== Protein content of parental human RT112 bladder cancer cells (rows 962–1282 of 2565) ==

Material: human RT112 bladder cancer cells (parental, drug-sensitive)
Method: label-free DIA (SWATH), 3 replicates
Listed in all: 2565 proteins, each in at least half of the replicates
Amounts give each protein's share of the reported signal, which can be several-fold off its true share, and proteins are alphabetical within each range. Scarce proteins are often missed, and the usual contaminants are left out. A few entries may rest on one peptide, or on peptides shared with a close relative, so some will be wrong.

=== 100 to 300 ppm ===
gene_name	accession
AARSD1	Q9BTE6
AASDHPPT	Q9NRN7
ABCE1	P61221
ABCF3	Q9NUQ8
ABI1	Q8IZP0
ACBD3	Q9H3P7
ACLY	P53396
ACTL6A	O96019
ACTN4	O43707
ADK	P55263
ADRM1	Q16186
AGPS	O00116
AKR1C3	P42330
ALDOC	P09972
ANXA10	Q9UJ72
AP3M1	Q9Y2T2
APEH	P13798
APEX1	P27695
APMAP	Q9HDC9
ARF4	P18085
ARHGDIA	P52565
ARHGEF1	Q92888
ARHGEF6	Q15052
ARL2	P36404
ATP5F1D	P30049
ATP6V0D1	P61421
ATXN7L3B	Q96GX2
BAG6	P46379
BAIAP2	Q9UQB8
BCAR1	P56945
BCAT2	O15382
BLOC1S2	Q6QNY1
BLVRB	P30043
BROX	Q5VW32
BZW1	Q7L1Q6
BZW2	Q9Y6E2
CALU	O43852
CAPG	P40121
CAPN1	P07384
CARMIL1	Q5VZK9
CARS1	P49589
CASP8	Q14790
CD2BP2	O95400
CEBPZ	Q03701
CENPV	Q7Z7K6
CHERP	Q8IWX8
CLIC4	Q9Y696
CMC2	Q9NRP2
CNN2	Q99439
COASY	Q13057
COL1A2	P08123
COPA	P53621
CORO1B	Q9BR76
CORO2A	Q92828
COX4I1	P13073
CRTAP	O75718
CSDE1	O75534
CSE1L	P55060
CSK	P41240
CSNK1D	P48730
CTPS2	Q9NRF8
CTSC	P53634
CYCS	P99999
DBN1	Q16643
DCPS	Q96C86
DCXR	Q7Z4W1
DDA1	Q9BW61
DDAH1	O94760
DDOST	P39656
DFFA	O00273
DPYSL3	Q14195
DSP	P15924
DYNC1I2	Q13409
EDC4	Q6P2E9
EFTUD2	Q15029
EHD4	Q9H223
EHHADH	Q08426
EIF2A	Q9BY44
EIF2B1	Q14232
EIF2S2	P20042
EIPR1	Q53HC9
EML2	O95834
ENTPD1	P49961
EPB41L1	Q9H4G0
EPPK1	P58107
EPRS1	P07814
EPS8L2	Q9H6S3
ERP44	Q9BS26
ESD	P10768
EXOSC4	Q9NPD3
FAM91A1	Q658Y4
FBLN1	P23142
FBP1	P09467
FIS1	Q9Y3D6
GABARAPL2	P60520
GALNT1	Q10472
GARS1	P41250
GATAD2B	Q8WXI9
GCLC	P48506
GCSH	P23434
GGH	Q92820
GIPC1	O14908
GNE	Q9Y223
GNPDA1	P46926
GOT1	P17174
GPD1L	Q8N335
GPX4	P36969
GSR	P00390
GTF2B	Q00403
GTF2I	P78347
H1-3	P16402
H4C1	P62805
HEATR3	Q7Z4Q2
HGS	O14964
HINT1	P49773
HK1	P19367
HMGA1	P17096
HNRNPC	P07910
HNRNPH2	P55795
HPRT1	P00492
HS1BP3	Q53T59
HSDL2	Q6YN16
HSP90AA4P	Q58FG1
HSPA14	Q0VDF9
IARS1	P41252
IGBP1	P78318
IGF2BP2	Q9Y6M1
IMP3	Q9NV31
IMPA2	O14732
IMPDH2	P12268
IPO4	Q8TEX9
ISY1	Q9ULR0
ITGA3	P26006
JUP	P14923
KIF5B	P33176
KLF5	Q13887
KPNA3	O00505
LACTB2	Q53H82
LARS1	Q9P2J5
LGALS3BP	Q08380
LMAN2	Q12907
LRRC47	Q8N1G4
LSM2	Q9Y333
LUZP1	Q86V48
MACROH2A2	Q9P0M6
MAL2	Q969L2
MCM2	P49736
MCM3	P25205
MCM4	P33991
MCM6	Q14566
MEMO1	Q9Y316
METAP1	P53582
MICALL1	Q8N3F8
MIEN1	Q9BRT3
MOB4	Q9Y3A3
MOCS3	O95396
MOV10	Q9HCE1
MRPL19	P49406
MRTO4	Q9UKD2
MTPN	P58546
MTREX	P42285
MTX1	Q13505
MTX2	O75431
MVB12A	Q96EY5
MYCBP	Q99417
NAPRT	Q6XQN6
NCAPH	Q15003
NDRG2	Q9UN36
NDUFS5	O43920
NHP2	Q9NX24
NMI	Q13287
NMT1	P30419
NOB1	Q9ULX3
NOL6	Q9H6R4
NPC2	P61916
NSUN2	Q08J23
NTPCR	Q9BSD7
NUDT1	P36639
NUDT3	O95989
NUP160	Q12769
NUP35	Q8NFH5
NUP98	P52948
NXN	Q6DKJ4
OCLN	Q16625
OGFR	Q9NZT2
OSTF1	Q92882
PAAF1	Q9BRP4
PAFAH1B1	P43034
PAIP1	Q9H074
PARN	O95453
PCNP	Q8WW12
PDE6D	O43924
PDLIM1	O00151
PDLIM5	Q96HC4
PGD	P52209
PGM2	Q96G03
PGP	A6NDG6
PHAX	Q9H814
PHF5A	Q7RTV0
PLCB3	Q01970
PLEKHA7	Q6IQ23
PLOD1	Q02809
PLS3	P13797
PPID	Q08752
PPIL3	Q9H2H8
PPM1G	O15355
PPP1R13L	Q8WUF5
PPP1R7	Q15435
PPP1R8	Q12972
PPP2R2A	P63151
PPP4C	P60510
PRKAA1	Q13131
PRP4K	Q13523
PRPF4	O43172
PRPF6	O94906
PSMB8	P28062
PSMC1	P62191
PSMC4	P43686
PSMD12	O00232
PSMD3	O43242
PSMD5	Q16401
PSMD8	P48556
PSME3IP1	Q9GZU8
PTRHD1	Q6GMV3
PYGL	P06737
QARS1	P47897
QKI	Q96PU8
RAB25	P57735
RAB2A	P61019
RAD21	O60216
RAD23B	P54727
RANGAP1	P46060
RAP1GDS1	P52306
RAVER1	Q8IY67
RBM47	A0AV96
RDX	P35241
RER1	O15258
RNPEP	Q9H4A4
RPS6KA1	Q15418
RRP1	P56182
RTCB	Q9Y3I0
RTN3	O95197
RTRAF	Q9Y224
SAFB2	Q14151
SART3	Q15020
SCCPDH	Q8NBX0
SEC22B	O75396
SEC23A	Q15436
SELENOH	Q8IZQ5
SERPINB6	P35237
SERPINH1	P50454
SET	Q01105
SF3A1	Q15459
SFN	P31947
SH3BGRL	O75368
SH3GL1	Q99961
SH3GLB1	Q9Y371
SIPA1L3	O60292
SKIC2	Q15477
SLC3A2	P08195
SLC4A1AP	Q9BWU0
SMARCE1	Q969G3
SNAPIN	O95295
SNX5	Q9Y5X3
SORD	Q00796
SPINT2	O43291
SPTAN1	Q13813
SPTBN1	Q01082
SQSTM1	Q13501
SRA1	Q9HD15
SRP68	Q9UHB9
SRXN1	Q9BYN0
SSB	P05455
SSRP1	Q08945
SSU72	Q9NP77
STEAP4	Q687X5
STRAP	Q9Y3F4
SUMF2	Q8NBJ7
SUPT6H	Q7KZ85
TAF10	Q12962
TAF15	Q92804
TAP2	Q03519
TBCD	Q9BTW9
TBL1XR1	Q9BZK7
TCF25	Q9BQ70
TFRC	P02786
TGFBI	Q15582
THOP1	P52888
THYN1	Q9P016
TJP1	Q07157
TLN1	Q9Y490
TMED10	P49755
TMED9	Q9BVK6
TMOD3	Q9NYL9
TNFAIP2	Q03169
TRAP1	Q12931
TRAPPC4	Q9Y296
TRIM16	O95361
TWF1	Q12792
U2SURP	O15042
UAP1	Q16222
UBAP2L	Q14157
UBE2I	P63279
UBE2O	Q9C0C9
UCHL5	Q9Y5K5
UHRF1	Q96T88
UNC45A	Q9H3U1
UQCRH	P07919
UROD	P06132
USP5	P45974
UTP14A	Q9BVJ6
VAC14	Q08AM6
VPS26A	O75436
VPS26B	Q4G0F5
VPS29	Q9UBQ0
VTA1	Q9NP79
WDR43	Q15061
WDR55	Q9H6Y2
XRN2	Q9H0D6
ZRANB2	O95218
ZYX	Q15942